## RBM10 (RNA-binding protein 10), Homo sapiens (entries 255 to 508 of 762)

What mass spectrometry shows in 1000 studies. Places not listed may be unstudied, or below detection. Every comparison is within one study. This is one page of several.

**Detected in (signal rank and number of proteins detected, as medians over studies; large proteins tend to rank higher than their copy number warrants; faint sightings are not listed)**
  Panc 10.05 cells; rank 1600 of 5500 (1 study)
  iPSC-derived cortical neurons; rank 1600 of 5500 (2 studies, 1400 to 1800)
  MOLM-13 cells; rank 1500 of 4800 (4 studies, 1500 to 1800)
  breast tumor; rank 1500 of 4600 (5 studies, 1200 to 2400)
  mesenchymal stem cells; rank 1800 of 6900 (2 studies, 1700 to 1900)
  A549 cells; rank 1700 of 6300 (26 studies, middle half 1300 to 2200)
  renal proximal tubular epithelial cells (Homo sapiens with BK polyomavirus); rank 1900 of 7500 (1 study)
  SKM-1 cells; rank 1700 of 6000 (1 study)
  renal proximal tubular epithelial cells; rank 1900 of 7500 (1 study)
  induced neurons; rank 1700 of 5900 (5 studies, 1100 to 2100)
  glioblastoma cells; rank 1800 of 6400 (5 studies, 1600 to 3800)
  WaGa cells (Homo sapiens with Merkel cell polyomavirus); rank 1400 of 4200 (1 study)
  SK-HEP-1 cells; rank 1300 of 3600 (1 study)
  choroid plexus organoids; rank 1800 of 6300 (1 study)
  iPSC-derived astrocytes (Homo sapiens with JC polyomavirus); rank 2000 of 7600 (1 study)
  midbrain organoids; rank 1500 of 4400 (2 studies, 1400 to 1600)
  AC16 cells; rank 1800 of 6500 (2 studies, 1500 to 2200)
  HT-1080 cells; rank 1800 of 6200 (4 studies, 1400 to 1800)
  ALL-SIL cells; rank 1300 of 3300 (1 study)
  cerebral organoids; rank 1700 of 5700 (8 studies, middle half 1400 to 1900)
  CCRF-CEM cells; rank 1400 of 3600 (1 study)
  Caco-2 cells (Homo sapiens with Severe acute respiratory syndrome coronavirus 2); rank 1600 of 5100 (4 studies, 1400 to 2100)
  SK-BR-3 cells; rank 1700 of 5700 (2 studies, 1500 to 2000)
  LNCaP cells; rank 1600 of 5000 (8 studies, middle half 1300 to 1800)
  ventricular zone; rank 1200 of 2600 (1 study)
  AML blasts; rank 1700 of 5800 (2 studies, 1500 to 2000)
  KARPAS-45 cells; rank 1300 of 3400 (1 study)
  CD8+ CAR-T cells; rank 1800 of 6400 (1 study)
  ovarian tumor; rank 2000 of 7300 (3 studies, 1200 to 2200)
  HT-29 cells; rank 2000 of 7100 (6 studies, 880 to 2900)
  Capan-2 cells; rank 1600 of 4900 (1 study)
  memory T cells; rank 1700 of 5500 (1 study)
  A-498 cells; rank 2000 of 7400 (1 study)
  iPSC-derived podocytes; rank 1400 of 3400 (1 study)
  T2 cells; rank 1600 of 4700 (1 study)
  HD-MB03 cells; rank 1500 of 4300 (2 studies, 1300 to 1800)
  HCT116 cells; rank 1700 of 5400 (31 studies, middle half 1400 to 2200)
  osteoblasts; rank 2000 of 7100 (1 study)
  HPAC cells; rank 1900 of 6100 (1 study)
  iPSC-derived myoblasts; rank 1800 of 5700 (1 study)
  MCF10A cells; rank 1900 of 6800 (6 studies, 1700 to 2400)
  LM3 cells; rank 1700 of 5300 (1 study)
  naive T cells; rank 1800 of 5400 (1 study)
  MO3.13 cells; rank 1300 of 3200 (1 study)
  HSB-2 cells; rank 1400 of 3300 (1 study)
  IMR-32 cells; rank 1400 of 3200 (1 study)
  1BR3-hTERT cells; rank 2100 of 7400 (1 study)
  BT-474 cells; rank 1800 of 5800 (4 studies, 900 to 2300)
  nasal epithelium ALI culture; rank 1600 of 4300 (1 study)
  bone marrow mesenchymal stem cells; rank 1500 of 4000 (3 studies, 1000 to 2200)
  LGG275 astrocytoma cells; rank 1800 of 5300 (1 study)
  mammary xenograft tumor (Homo sapiens with Mus musculus); rank 2200 of 8100 (1 study)
  BJ-5ta cells; rank 2000 of 6400 (1 study)
  retinal pigment epithelium; rank 2100 of 7100 (1 study)
  colon; rank 1700 of 4600 (4 studies, 450 to 2300)
  SK-MEL-147 cells; rank 2200 of 8000 (1 study)
  nasal epithelium ALI culture (Homo sapiens with Severe acute respiratory syndrome coronavirus 2); rank 1600 of 4300 (1 study)
  iPS cells; rank 1500 of 3800 (4 studies, 1000 to 1800)
  VL-17A cells; rank 1900 of 6100 (1 study)
  T24 cells; rank 2000 of 6400 (2 studies, 1900 to 2000)
  LUHMES cells; rank 1700 of 4700 (2 studies, 1600 to 1800)
  chronic lymphocytic leukemia cells; rank 1500 of 3800 (3 studies, 310 to 1700)
  Huh1 cells; rank 1900 of 5900 (2 studies)
  ARPE-19 cells; rank 2000 of 6600 (2 studies, 1400 to 2600)
  BE(2)-C cells; rank 1800 of 5400 (2 studies, 1800 to 1900)
  Ramos cells; rank 1800 of 5500 (4 studies, 1600 to 3000)
  MV4-11 cells; rank 2100 of 7000 (4 studies, 1400 to 2500)
  SUP-T1 cells; rank 1300 of 2700 (2 studies, 1200 to 1400)
  mobilized peripheral blood CD34+ cells; rank 2300 of 8300 (1 study)
  SiHa cells (Homo sapiens with Human papillomavirus type 16); rank 1600 of 3900 (1 study)
  PC-3 cells; rank 2000 of 6400 (7 studies, 1700 to 3000)
  A1847 cells; rank 1700 of 4400 (1 study)
  LN-229 cells; rank 1300 of 2900 (1 study)
  H9 embryonic stem cells; rank 1700 of 4600 (1 study)
  T47D cells; rank 1900 of 5600 (5 studies, 1000 to 2300)
  MOLT-16 cells; rank 1500 of 3400 (1 study)
  A431/CCKBR cells; rank 1500 of 3500 (1 study)
  hTERT RPE-1 cells; rank 2100 of 7100 (3 studies, 2100 to 2900)
  brainstem organoids; rank 1400 of 3000 (1 study)
  peripheral blood leukocytes; rank 1600 of 4100 (1 study)
  PNT1A cells; rank 1800 of 5300 (1 study)
  AMO-1 cells; rank 1600 of 3900 (2 studies, 1400 to 1800)
  glioblastoma stem cells; rank 1400 of 2900 (2 studies, 1100 to 1700)
  RPTEC/TERT1 cells; rank 1600 of 4000 (1 study)
  MM.1S cells; rank 1900 of 5400 (7 studies, 970 to 2600)
  RMG-1 cells; rank 1300 of 2500 (1 study)
  MCF-7 cells; rank 1800 of 5000 (25 studies, middle half 1300 to 2200)
  A549 cells (Homo sapiens with Influenza A virus); rank 2200 of 7100 (4 studies, 950 to 2500)
  activated CD4+ T cells; rank 1500 of 3400 (1 study)
  neuroepithelial stem cells; rank 1500 of 3200 (1 study)
  SNU-387 cells; rank 2000 of 6300 (2 studies, 1800 to 2300)
  NCI-H23 cells; rank 1900 of 5400 (2 studies, 1300 to 2500)
  low-grade serous ovarian carcinoma cell lines; rank 1900 of 5500 (1 study)
  CD34+ bone marrow cells; rank 1700 of 4100 (1 study)
  OVSAHO cells; rank 1800 of 5000 (1 study)
  iPSC-derived midbrain progenitor cells; rank 2100 of 6700 (1 study)
  LX-2 cells; rank 2200 of 7300 (2 studies, 2100 to 2300)
  HPNE cells; rank 1800 of 4900 (1 study)
  SeAx cells; rank 1500 of 3500 (1 study)
  OE33 cells; rank 1800 of 4600 (2 studies, 1700 to 1900)
  induced regulatory T cells; rank 1500 of 3500 (1 study)
  U-87 MG cells; rank 1900 of 5200 (4 studies, 1300 to 2300)
  HFFF-TERT fibroblasts (Homo sapiens with human cytomegalovirus); rank 2200 of 7300 (1 study)
  SKOV3-IP1 cells; rank 2100 of 6300 (1 study)
  HepG2 cells; rank 2000 of 6000 (20 studies, middle half 1800 to 2300)
  MRC-5 cells (Homo sapiens with Simian adenovirus Y25 with Severe acute respiratory syndrome coronavirus 2); rank 2000 of 5900 (1 study)
  LNCaP-abl cells; rank 1100 of 1900 (1 study)
  HFFF-TERT fibroblasts; rank 2200 of 6900 (2 studies, 1200 to 3200)
  HFFF-TERT fibroblasts (Homo sapiens with Human betaherpesvirus 5); rank 2200 of 7000 (2 studies, 2000 to 2500)
  MEG-01 cells; rank 2300 of 7300 (2 studies, 1900 to 2600)
  lung microvascular endothelial cells; rank 1800 of 4600 (1 study)
  DAOY cells; rank 2100 of 5900 (2 studies, 1700 to 2400)
  regulatory T cells; rank 1500 of 3100 (1 study)
  HEL cells; rank 2000 of 5500 (1 study)
  MDA-MB-231 cells; rank 1900 of 4900 (30 studies, middle half 1400 to 2400)
  H441 cells; rank 2300 of 7600 (3 studies, 1300 to 2500)
  prostate cancer organoids; rank 2300 of 7100 (1 study)
  OV81.2 cells; rank 2300 of 7200 (1 study)
  HPAF-II cells; rank 1900 of 4900 (1 study)
  U251 cells; rank 2000 of 5400 (3 studies, 1300 to 2100)
  iPSC-derived macrophages; rank 2000 of 5300 (3 studies, 1700 to 3000)
  ovarian carcinoma; rank 1800 of 4400 (1 study)
  leukemic stem/progenitor cells; rank 2400 of 7800 (1 study)
  pancreatic duct-like organoids; rank 1900 of 5200 (2 studies, 1600 to 2200)
  HFFF-TERT fibroblasts (Homo sapiens with Vaccinia virus); rank 2300 of 6900 (2 studies, 1200 to 3300)
  conventional CD4+ T cells; rank 1500 of 3000 (1 study)
  frontal lobe; rank 1500 of 3000 (1 study)
  coronary artery endothelial cells; rank 1900 of 4800 (2 studies, 1400 to 2400)
  pancreatic tumor; rank 2500 of 8200 (2 studies, 1200 to 3700)
  monocytes; rank 1600 of 3400 (2 studies, 1200 to 2000)
  MDA-MB-468 cells; rank 2000 of 5600 (5 studies, 1600 to 2200)
  differentiated neurons; rank 1500 of 3200 (1 study)
  pelvis bone marrow; rank 2000 of 5500 (1 study)
  CD4+CCR6+ T cells; rank 1900 of 5000 (1 study)
  IGROV1 cells; rank 2000 of 5200 (1 study)
  MRC-5 cells; rank 2100 of 5900 (1 study)
  THP-1 cells; rank 2000 of 5100 (15 studies, middle half 1700 to 2300)
  DLD-1 cells; rank 1700 of 3800 (9 studies, middle half 1600 to 2000)
  SCaBER cells; rank 2000 of 5400 (1 study)
  OECM-1 cells; rank 2300 of 6700 (1 study)
  BLM cells; rank 2400 of 7700 (1 study)
  MDA-MB-231-LM2 cells; rank 2100 of 5600 (1 study)
  ES-2 cells; rank 1900 of 4800 (1 study)
  T cells; rank 1800 of 4100 (4 studies, 1600 to 2000)
  differentiated neural progenitor cells; rank 2100 of 5900 (1 study)
  SK-N-BE(2)-C cells; rank 1900 of 4700 (1 study)
  esophagus; rank 2100 of 5800 (3 studies, 2000 to 2500)
  iPSC-derived cardiomyocytes; rank 2200 of 6100 (6 studies, 1300 to 3200)
  MKL-1 cells (Homo sapiens with Merkel cell polyomavirus); rank 1800 of 3900 (1 study)
  glioma stem cells; rank 2400 of 7000 (3 studies, 1200 to 4400)
  UM-UC-3 cells; rank 1800 of 4100 (2 studies, 1700 to 2000)
  CD8+ T cells; rank 1400 of 2600 (1 study)
  HEK293T cells (Homo sapiens with Severe acute respiratory syndrome coronavirus 2); rank 2100 of 5200 (1 study)
  cholangiocytes; rank 2500 of 7500 (1 study)
  trophectoderm-like cells; rank 2600 of 8600 (1 study)
  PEER cells; rank 1700 of 3400 (1 study)
  THP-1 macrophages (Homo sapiens with Vaccinia virus); rank 2400 of 7200 (1 study)
  pleura; rank 2100 of 5500 (1 study)
  colon organoids; rank 1700 of 3300 (3 studies, 1500 to 2000)
  NCH82 cells; rank 1500 of 2600 (1 study)
  liver; rank 2100 of 5300 (7 studies, 320 to 3700)
  PANC-1 cells; rank 2400 of 7200 (4 studies, 2000 to 2900)
  aortic endothelial cells; rank 2300 of 6100 (2 studies, 1700 to 2900)
  cortical organoids; rank 2000 of 4900 (4 studies, 960 to 2700)
  A673 cells; rank 2200 of 5900 (2 studies, 2100 to 2400)
  pluripotent stem cells; rank 2200 of 5600 (1 study)
  LPS141 cells; rank 2400 of 6600 (1 study)
  SW1710 cells; rank 1500 of 2500 (1 study)
  iPSC-derived endothelial cells; rank 2400 of 6700 (1 study)
  endothelial cells; rank 1900 of 4300 (1 study)
  H1299 cells; rank 2500 of 7500 (2 studies, 2500 to 2600)
  dermal lymphatic endothelial cells; rank 2000 of 4600 (1 study)
  trophoblast stem cells; rank 2100 of 5200 (2 studies, 1600 to 2700)
  iPSC-derived cardiomyocyte differentiation culture; rank 1900 of 4400 (1 study)
  QH cells; rank 1800 of 3500 (1 study)
  SK-N-SH cells; rank 1700 of 3300 (1 study)
  RPE1 cells; rank 2100 of 5100 (2 studies)
  lung tumor; rank 2400 of 6600 (3 studies, 2200 to 3900)
  brain microvascular endothelial cells; rank 2100 of 4900 (5 studies, 1900 to 2200)
  kidney organoids; rank 1800 of 3800 (2 studies, 1600 to 2100)
  astrocytes; rank 2100 of 4800 (2 studies, 1700 to 2400)
  SW48 cells; rank 1700 of 3400 (1 study)
  AsPC-1 cells; rank 2200 of 5300 (2 studies, 2100 to 2300)
  patient-derived tumoroids; rank 2400 of 6600 (1 study)
  SK-N-SH cells (Homo sapiens with Japanese encephalitis virus); rank 1700 of 3200 (1 study)
  NCI-H660 cells; rank 2900 of 9500 (1 study)
  LS174T cells; rank 2100 of 4700 (2 studies, 2000 to 2200)
  colorectal adenoma; rank 2200 of 5200 (2 studies, 2100 to 2200)
  patient-derived glioblastoma cells; rank 1900 of 4100 (1 study)
  pancreatic stroma; rank 2200 of 5300 (1 study)
  induced hepatocytes; rank 2300 of 5900 (1 study)
  SK-MEL-2 cells; rank 2500 of 6600 (1 study)
  soleus muscle; rank 2300 of 5800 (1 study)
  OCI-AML3 cells; rank 2000 of 4300 (3 studies, 1200 to 2900)
  2102Ep cells; rank 1700 of 3200 (1 study)
  EGI-1 cells; rank 2300 of 5800 (1 study)
  SK-N-SH cells (Homo sapiens with West Nile virus); rank 1700 of 3200 (1 study)
  intermediate monocytes; rank 2000 of 4100 (1 study)
  neural stem cell spheroids; rank 1600 of 2600 (1 study)
  nasal mucosa; rank 1900 of 4000 (1 study)
  brain endothelial cells; rank 2800 of 8500 (1 study)
  THP-1 macrophages; rank 2300 of 5500 (7 studies, 1000 to 3500)
  melanoma; rank 2700 of 7300 (3 studies, 2500 to 3300)
  HMy2.C1R cells; rank 2700 of 7700 (1 study)
  kidney endothelial cells; rank 2900 of 8500 (1 study)
  OCI cells; rank 1600 of 2600 (1 study)
  blastocyst; rank 2400 of 5800 (1 study)
  neuroblastoma cells; rank 1900 of 3800 (1 study)
  RCC4 cells; rank 2500 of 6300 (1 study)
  cortical plate; rank 1600 of 2600 (1 study)
  iPSC-derived microglia; rank 2600 of 6700 (2 studies, 2300 to 2800)
  bronchial epithelial cells (Homo sapiens with Severe acute respiratory syndrome-related coronavirus); rank 2300 of 5400 (1 study)
  NCI-H292 cells; rank 2400 of 6000 (1 study)
  MKN cells; rank 1500 of 2200 (1 study)
  OMM2.5 cells; rank 1800 of 3400 (1 study)
  prostate tumor orthograft (Homo sapiens with Mus musculus); rank 1700 of 3000 (1 study)
  ABC-1 cells; rank 1800 of 3300 (1 study)
  bone marrow plasma cells; rank 2200 of 4900 (2 studies, 1800 to 2700)
  SQ20B cells; rank 1800 of 3200 (1 study)
  umbilical cord blood; rank 1500 of 2200 (1 study)
  endometrium; rank 2000 of 4000 (1 study)
  granulosa cells; rank 2300 of 5200 (2 studies, 2000 to 2600)
  CD3+ T cells; rank 1800 of 3100 (1 study)
  dentate gyrus; rank 2300 of 4900 (1 study)
  bronchial epithelial cells; rank 2400 of 5500 (1 study)
  HUVEC; rank 2600 of 6500 (5 studies, 1700 to 2900)
  HFF-1 cells; rank 2200 of 4700 (4 studies, 1700 to 2700)
  lung endothelial cells; rank 3000 of 8500 (1 study)
  A549 cells (Homo sapiens with Influenza B virus); rank 2400 of 5300 (1 study)
  tonsil; rank 2300 of 5000 (1 study)
  stem cell-derived cardiomyocyte aggregates; rank 2100 of 4000 (1 study)
  DU145 cells; rank 2600 of 6200 (2 studies, 2500 to 2700)
  trophectoderm stem cells; rank 1800 of 3000 (1 study)
  MEL202 R625G-DEG cells; rank 3000 of 7900 (1 study)
  CD4+ CAR-T cells; rank 2400 of 5100 (1 study)
  dermal fibroblasts; rank 2600 of 5800 (5 studies, 1700 to 3500)
  RERF-LC-KJ cells; rank 1900 of 3300 (1 study)
  Caco-2 cells; rank 2400 of 5200 (5 studies, 1700 to 3000)
  enteroids; rank 2700 of 6300 (1 study)
  kidney; rank 2400 of 5200 (2 studies, 2200 to 2600)
  keratinocytes; rank 2200 of 4200 (4 studies, 1800 to 2700)
  OKF6/TERT1 cells; rank 2200 of 4100 (1 study)
  articular chondrocytes; rank 2900 of 7200 (1 study)
  liver endothelial cells; rank 3100 of 8400 (1 study)
  SK-OV-3 cells; rank 2200 of 4400 (4 studies, 1200 to 2600)
  QBI-293 cells; rank 2800 of 7000 (1 study)
  iPSC-derived astrocytes; rank 2800 of 6800 (4 studies, 2400 to 3300)
  hepatocytes; rank 2300 of 4500 (5 studies, 2100 to 3400)
  cardiac endothelial cells; rank 3100 of 8400 (1 study)
  monocyte-derived macrophages; rank 2600 of 5700 (6 studies, 1100 to 3200)
  Huh-7 Lunet cells; rank 1800 of 2700 (1 study)
  KGN cells; rank 2200 of 4100 (3 studies, 1700 to 2800)
  cultured breast cell line; rank 2900 of 6900 (1 study)
  endothelial colony forming cells; rank 3200 of 8300 (1 study)